**Cricetulus griseus H671_7g18194 (Nucleoside diphosphate kinase) [G3HBD3]**

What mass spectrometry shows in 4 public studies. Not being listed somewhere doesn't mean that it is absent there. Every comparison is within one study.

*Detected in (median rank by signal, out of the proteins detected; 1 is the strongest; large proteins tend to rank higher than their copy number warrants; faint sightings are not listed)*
• CHO cells: no. 16 of 1100 (1 study)
• V79 cells: no. 330 of 2200 (1 study)
• CHO-K1 cells: no. 410 of 910 (1 study)

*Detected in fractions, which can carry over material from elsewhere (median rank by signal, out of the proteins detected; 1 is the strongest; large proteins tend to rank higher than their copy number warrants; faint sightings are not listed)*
• CHO cells, subcellular fractions pooled: no. 67 of 4600 (1 study)